== Rattus norvegicus Slc15a4, Solute carrier family 15 member 4 ==

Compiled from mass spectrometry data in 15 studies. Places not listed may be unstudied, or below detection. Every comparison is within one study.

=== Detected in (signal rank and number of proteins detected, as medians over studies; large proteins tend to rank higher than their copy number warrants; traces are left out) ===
- submandibular gland  no. 1700 of 4700 (1 study)
- cultured neuronal cells  no. 2900 of 6300 (1 study)
- bone marrow mesenchymal stromal cells  no. 3200 of 7300 (1 study)
- NR8383 cells  no. 3000 of 6000 (1 study)
- liver  no. 3200 of 5900 (2 studies, 2500 to 3800)
- INS-1E cells  no. 4200 of 10000 (1 study)
- kidney tubules  no. 3800 of 5900 (1 study)
- glomerulus  no. 3900 of 6200 (1 study)
- heart  no. 4200 of 6500 (2 studies, 3900 to 4500)
- kidney  no. 4600 of 7600 (2 studies, 3600 to 5600)
- spinal cord  no. 4400 of 6700 (2 studies, 4000 to 4700)

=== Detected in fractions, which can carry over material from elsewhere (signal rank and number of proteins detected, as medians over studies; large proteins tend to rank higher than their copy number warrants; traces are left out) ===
- L6 myoblasts, membranes  no. 1100 of 6200 (1 study)
- INS-1E cells, membranes  no. 1900 of 9300 (1 study)

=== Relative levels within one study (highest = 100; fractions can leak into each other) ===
- fractions of INS-1E cells: membranes 100, whole 33, nucleus 24

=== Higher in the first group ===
- Fbxw7 siRNA knockdown vs non-targeting control siRNA [rat primary oligodendrocyte precursor cells differentiated into oligodendrocytes in culture for 72 h after siRNA electroporation]: 1.3x (n=5)

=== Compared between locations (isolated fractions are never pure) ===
- membrane fraction vs total lysate [Rattus norvegicus INS-1E cells]: 2.5x higher (n=3)

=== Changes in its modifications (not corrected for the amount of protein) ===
- S279 phosphorylation (O09014): aripiprazole vs untreated [differentiated rat L6 myotubes]: quantified only in aripiprazole (n=4)